**PC 36:1**

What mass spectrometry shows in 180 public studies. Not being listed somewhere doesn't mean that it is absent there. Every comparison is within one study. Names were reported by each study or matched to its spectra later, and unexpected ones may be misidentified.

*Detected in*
- blood plasma (Homo sapiens); 23 studies
- liver (Mus musculus); 17 studies
- blood serum (Homo sapiens); 11 studies
- blood plasma (Mus musculus); 9 studies
- feces (Homo sapiens); 5 studies
- blood serum (Mus musculus); 5 studies
- blood plasma (Rattus norvegicus); 5 studies
- skeletal muscle (Mus musculus); 4 studies
- cerebral cortex (Mus musculus); 4 studies
- head (Drosophila melanogaster); 3 studies
- subcutaneous adipose tissue (Homo sapiens); 3 studies
- brain (Mus musculus); 3 studies
- kidney (Mus musculus); 3 studies
- cecal contents (Mus musculus); 3 studies
- retina (Mus musculus); 3 studies
- sciatic nerve (Mus musculus); 3 studies
- blood serum (Rattus norvegicus); 3 studies
- breast cancer cell lines (Homo sapiens); 2 studies
- kidney cancer cell lines (Homo sapiens); 2 studies
- liver cancer cell lines (Homo sapiens); 2 studies
- prostate cancer cell lines (Homo sapiens); 2 studies
- stomach cancer cell lines (Homo sapiens); 2 studies
- thyroid cancer cells (Homo sapiens); 2 studies
- urinary tract cancer cells (Homo sapiens); 2 studies
- HEK293 cells (Homo sapiens); 2 studies
- visceral adipose tissue (Homo sapiens); 2 studies
- urine (Homo sapiens); 2 studies
- white adipose tissue (Homo sapiens); 2 studies
- Huh-7 Lok cells (Homo sapiens); 2 studies
- cerebrospinal fluid (Homo sapiens); 2 studies
- liver (Homo sapiens); 2 studies
- iPSC-derived microglia (Homo sapiens); 2 studies
- C2C12 cells (Mus musculus); 2 studies
- feces (Mus musculus); 2 studies
- peritoneal macrophages (Mus musculus); 2 studies
- bone marrow-derived macrophages (Mus musculus); 2 studies
- basal ganglia (Mus musculus); 2 studies
- cerebellum (Mus musculus); 2 studies
- hippocampus (Mus musculus); 2 studies
- hypothalamus (Mus musculus); 2 studies
- medulla (Mus musculus); 2 studies
- midbrain (Mus musculus); 2 studies
- olfactory bulb (Mus musculus); 2 studies
- pons (Mus musculus); 2 studies
- thalamus (Mus musculus); 2 studies
- lung airways (Mus musculus); 2 studies
- heart (Mus musculus); 2 studies
- liver (Rattus norvegicus); 2 studies
- feces (microbial community with Homo sapiens); 2 studies
- eggs (Aedes albopictus); 1 study
- bulb (Allium sativum); 1 study
- leaf (Arabidopsis thaliana); 1 study
- root (Arabidopsis thaliana); 1 study
- blood plasma (Bos taurus); 1 study
- uterine flush (Bos taurus); 1 study
- follicular fluid (Bos taurus); 1 study
- blood serum (Bos taurus); 1 study
- duodenum (Canis lupus familiaris); 1 study
- ileum (Canis lupus familiaris); 1 study
- blood plasma (Canis lupus familiaris); 1 study
- skeletal muscle (Danio rerio); 1 study
- larva (Danio rerio); 1 study
- fruit (Fragaria x ananassa); 1 study
- autonomic ganglia cancer cell lines (Homo sapiens); 1 study
- biliary tract cancer cell lines (Homo sapiens); 1 study
- bone cancer cell lines (Homo sapiens); 1 study
- central nervous system cancer cell lines (Homo sapiens); 1 study
- endometrium cancer cell lines (Homo sapiens); 1 study
- haematopoietic and lymphoid cancer cell lines (Homo sapiens); 1 study
- large intestine cancer cell lines (Homo sapiens); 1 study
- lung cancer cell lines (Homo sapiens); 1 study
- esophagus cancer cell lines (Homo sapiens); 1 study
- ovary cancer cell lines (Homo sapiens); 1 study
- pancreas cancer cell lines (Homo sapiens); 1 study
- pleura cancer cell lines (Homo sapiens); 1 study
- salivary gland cancer cell lines (Homo sapiens); 1 study
- skin cancer cell lines (Homo sapiens); 1 study
- soft tissue cancer cell lines (Homo sapiens); 1 study
- upper aerodigestive tract cancer cell lines (Homo sapiens); 1 study
- MDA-MB-468 cells (Homo sapiens); 1 study
- SKOV3IP1 cells (Homo sapiens); 1 study
- adipocytes (Homo sapiens); 1 study
- kidney (Homo sapiens); 1 study
- bronchoalveolar lavage fluid (Homo sapiens); 1 study
- Huh7 cells (Homo sapiens); 1 study
- GSC 8-11 cells (Homo sapiens); 1 study
- pancreatic cyst fluid (Homo sapiens); 1 study
- skeletal muscle (Homo sapiens); 1 study
- muscle (Homo sapiens); 1 study
- AML cell lines (Homo sapiens); 1 study
- B-cell ALL cell lines (Homo sapiens); 1 study
- B-cell lymphoma cell lines (Homo sapiens); 1 study
- CML cell lines (Homo sapiens); 1 study
- Ewing sarcoma cell lines (Homo sapiens); 1 study
- T-cell ALL cell lines (Homo sapiens); 1 study
- T-cell lymphoma cell lines (Homo sapiens); 1 study
- bile duct cancer cell lines (Homo sapiens); 1 study
- chondrosarcoma cell lines (Homo sapiens); 1 study
- colorectal cancer cell lines (Homo sapiens); 1 study
- endometrial cancer cell lines (Homo sapiens); 1 study
- esophageal cancer cell lines (Homo sapiens); 1 study
- giant cell tumor cells (Homo sapiens); 1 study
- glioma cells (Homo sapiens); 1 study
- other leukemia cell lines (Homo sapiens); 1 study
- NSCLC cell lines (Homo sapiens); 1 study
- small cell lung cancer cells (Homo sapiens); 1 study
- Burkitt lymphoma cell lines (Homo sapiens); 1 study
- diffuse large B-cell lymphoma cell lines (Homo sapiens); 1 study
- Hodgkin lymphoma cell lines (Homo sapiens); 1 study
- medulloblastoma cell lines (Homo sapiens); 1 study
- melanoma cell lines (Homo sapiens); 1 study
- mesothelioma cell lines (Homo sapiens); 1 study
- multiple myeloma cells (Homo sapiens); 1 study
- neuroblastoma cell lines (Homo sapiens); 1 study
- osteosarcoma cell lines (Homo sapiens); 1 study
- ovarian cancer cell lines (Homo sapiens); 1 study
- pancreatic cancer cell lines (Homo sapiens); 1 study
- soft tissue sarcoma cells (Homo sapiens); 1 study
- upper aerodigestive cancer cells (Homo sapiens); 1 study
- K562 cells (Homo sapiens); 1 study
- iPSC-derived cardiomyocytes (Homo sapiens); 1 study
- BT-549 cells (Homo sapiens); 1 study
- CD4+ T cells (Homo sapiens); 1 study
- breast milk (Homo sapiens); 1 study
- jejunum lumen (Homo sapiens); 1 study
- melanoma xenograft tumor (Homo sapiens with Mus musculus); 1 study
- esophagus (Homo sapiens); 1 study
- prostate (Homo sapiens); 1 study
- 22Rv1 cells (Homo sapiens); 1 study
- BE(1)N cells (Homo sapiens); 1 study
- BE(2) cells (Homo sapiens); 1 study
- CHLA-122 cells (Homo sapiens); 1 study
- CHLA-136 cells (Homo sapiens); 1 study
- CHLA-15 cells (Homo sapiens); 1 study
- CHLA-20 cells (Homo sapiens); 1 study
- COG-N-144 cells (Homo sapiens); 1 study
- COG-N-145 cells (Homo sapiens); 1 study
- induced pluripotent stem cells (Homo sapiens); 1 study
- pluripotent stem cells (Homo sapiens); 1 study
- definitive endoderm (Homo sapiens); 1 study
- anterior foregut endoderm (Homo sapiens); 1 study
- lung progenitor cells (Homo sapiens); 1 study
- hepatocytes (Homo sapiens); 1 study
- HCT116 cells (Homo sapiens); 1 study
- umbilical cord blood plasma (Homo sapiens); 1 study
- cord blood plasma (Homo sapiens); 1 study
- HOG cells (Homo sapiens); 1 study
- brain organoids (Homo sapiens); 1 study
- HepG2 cells (Homo sapiens); 1 study
- prostate cell lines (Homo sapiens); 1 study
- adipose stem cells (Homo sapiens); 1 study
- intestinal lumen (Homo sapiens); 1 study
- stool (Homo sapiens); 1 study
- HEK293T cells (Homo sapiens); 1 study
- superior frontal grey matter (Homo sapiens); 1 study
- superior frontal white matter (Homo sapiens); 1 study
- superior parietal grey matter (Homo sapiens); 1 study
- superior parietal white matter (Homo sapiens); 1 study
- neutrophils (Homo sapiens); 1 study
- thyroid (Homo sapiens); 1 study
- A375 cells (Homo sapiens); 1 study
- hippocampus (Homo sapiens); 1 study
- MIA PaCa-2 cells (Homo sapiens); 1 study
- frontal cortex (Homo sapiens); 1 study
- blood (Homo sapiens); 1 study
- foreskin fibroblasts (Homo sapiens with human cytomegalovirus); 1 study
- foreskin fibroblasts (Homo sapiens); 1 study
- foreskin fibroblasts (Homo sapiens with Human betaherpesvirus 5); 1 study
- umbilical vein endothelial cells (Homo sapiens); 1 study
- ARPE-19 cells (Homo sapiens); 1 study
- MRC-5 cells (Homo sapiens); 1 study
- MRC-9 cells (Homo sapiens); 1 study
- glioblastoma stem cells (Homo sapiens); 1 study
- microglia (Homo sapiens); 1 study
- A549 cells (Homo sapiens); 1 study
- foreskin fibroblasts (Human betaherpesvirus 5); 1 study
- umbilical vein endothelial cells (Human betaherpesvirus 5); 1 study
- ARPE-19 cells (Human betaherpesvirus 5); 1 study
- MRC-5 cells (Human betaherpesvirus 5); 1 study
- MRC-9 cells (Human betaherpesvirus 5); 1 study
- leaf (Lactuca sativa); 1 study
- fruit (Malus domestica); 1 study
- juvenile whole animal (Metacarcinus magister); 1 study
- brown adipose tissue (Mus musculus); 1 study
- ear skin (Mus musculus); 1 study
- eye (Mus musculus); 1 study
- small intestine (Mus musculus); 1 study
- testis (Mus musculus); 1 study
- white adipose tissue (Mus musculus); 1 study
- proximal small intestine (Mus musculus); 1 study
- distal small intestine (Mus musculus); 1 study
- gastric antrum (Mus musculus); 1 study
- gastric corpus (Mus musculus); 1 study
- dorsal root ganglion (Mus musculus); 1 study
- epididymal adipose tissue (Mus musculus); 1 study
- cecum (Mus musculus); 1 study
- cecum (Mus musculus with Bacteroides thetaiotaomicron); 1 study
- RAW264.7 cells (Mus musculus); 1 study
- entorhinal cortex (Mus musculus); 1 study
- primary visual cortex (Mus musculus); 1 study
- cortical neurons (Mus musculus); 1 study
- activated B cells (Mus musculus); 1 study
- CH12 cells (Mus musculus); 1 study
- blood serum (Mus musculus with Toxoplasma gondii); 1 study
- spinal cord (Mus musculus); 1 study
- adipose tissue (Mus musculus); 1 study
- lung (Mus musculus); 1 study
- pancreatic tumor cancer cells (Mus musculus); 1 study
- embryonic cerebral cortex (Mus musculus); 1 study
- CD4+ T cells (Mus musculus); 1 study
- portal vein plasma (Mus musculus); 1 study
- microglia (Mus musculus); 1 study
- cortex (Mus musculus); 1 study
- leaf (Ocimum basilicum); 1 study
- blood serum (Oncorhynchus mykiss); 1 study
- supraspinatus muscle (Rattus norvegicus); 1 study
- distal colon (Rattus norvegicus); 1 study
- colon (Rattus norvegicus); 1 study
- intestinal neoplasm (Rattus norvegicus); 1 study
- hippocampus (Rattus norvegicus); 1 study
- gastrocnemius muscle (Rattus norvegicus); 1 study
- heart (Rattus norvegicus); 1 study
- kidney (Rattus norvegicus); 1 study
- lung (Rattus norvegicus); 1 study
- cultured cells (Saccharomyces cerevisiae); 1 study
- adult female worms (Schistosoma mansoni); 1 study
- fruit (Solanum lycopersicum); 1 study
- cultured cells (Trypanosoma brucei brucei); 1 study

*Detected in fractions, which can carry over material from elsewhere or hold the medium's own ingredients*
- culture medium (Cricetulus griseus); 1 study
- culture medium (Homo sapiens); 1 study
- endometrial mesenchymal stem cells, culture medium (Homo sapiens); 1 study
- blood plasma, HDL (Homo sapiens); 1 study
- frontal cortex, extracellular vesicles (Homo sapiens); 1 study
- gastric antrum, isolated glands (Mus musculus); 1 study
- gastric corpus, isolated glands (Mus musculus); 1 study
- RAW264.7 cells, dense microsomes (Mus musculus); 1 study
- RAW264.7 cells, mitochondria (Mus musculus); 1 study
- RAW264.7 cells, nucleus (Mus musculus); 1 study
- RAW264.7 cells, plasma membrane (Mus musculus); 1 study
- gastrocnemius muscle, mitochondria (Rattus norvegicus); 1 study

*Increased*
- blood plasma of male C57BL/6 mice; high-fat diet vs control diet, at 16 weeks: 4.3-fold (n=10)
- plasma of 129S1/SvImJ mice from Jackson Laboratory; high-fat diet with placebo vs chow diet: 1.7-fold (n=4)
- plasma of 129S6/SvEvTac mice from Taconic Farms; high-fat diet with placebo vs chow diet: 2-fold (n=4)
- blood plasma of male Wistar rats; diet-induced obesity vs lean: 2.2-fold (n=4)
- plasma of mice bearing WM3311 human melanoma xenografts; long-chain triglyceride ketogenic diet vs control diet: 1.7-fold (n=10)
- plasma of mice bearing WM3311 human melanoma xenografts; LCT-MCT ketogenic diet vs control diet: 1.8-fold (n=10)
- plasma of mice bearing WM47 human melanoma xenografts; long-chain triglyceride ketogenic diet vs control diet: 1.9-fold (n=7)
- plasma of mice bearing WM47 human melanoma xenografts; LCT-MCT ketogenic diet vs control diet: 1.9-fold (n=7)
- blood serum of male Wistar rats; diet-induced obesity vs lean: 1.9-fold (n=5)
- serum of Plp1-iCKO-Myrf mice; Sob-AM2 chow vs control chow in Cre-positive mice, 18 weeks after tamoxifen: 1.7-fold (n=8)
- cecal contents of 129S6/SvEvTac mice; high-fat diet (placebo water) vs chow diet: 2.3-fold (n=4)
- cecal contents of C57BL/6J mice; high-fat diet (placebo water) vs chow diet: 1.7-fold (n=3)
- stool of healthy adult volunteers; exclusive enteral nutrition diet vs omnivore diet: 2-fold (n=10)
- human RKI1 patient-derived glioblastoma stem cells; CMPD1 (25 µM, 14 days) persister cells vs untreated parent cells: 2.2-fold (n=3)
- liver of 8-10 week old male C57BL/6J mice; Fads2 knockout vs wild type: 1.5-fold (n=3)
- liver of TgL and TgLC transgenic mice injected with tamoxifen; TgLC (tamoxifen-induced LIF) vs TgL control, both fasted: 1.5-fold (n=8)
- human MDA-MB-468 breast cancer cells; 370 µM homocysteine for 48 h vs 100 µM methionine at 0 h: 1.6-fold (n=4)

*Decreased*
- breast milk of lactating women; 3 months after delivery vs at delivery: 2.1-fold (n=44)
- in vitro differentiated CD4+ T cells from wild-type C57BL/6 mice; Th17 conditions vs no added cytokines, wild type: 2-fold (n=3)
- liver of adult male C57BL/6J mice; high fat diet vs low fat diet, both with vehicle: 1.7-fold (n=12)
- spinal cord of Plp1-iCKO-Myrf mice; Cre-positive (Myrf loss) vs Cre-negative, 12 weeks after tamoxifen: 2-fold (n=5)
- spinal cord of Plp1-iCKO-Myrf mice; Cre-positive (Myrf loss) vs Cre-negative, 18 weeks after tamoxifen: 1.7-fold (n=8)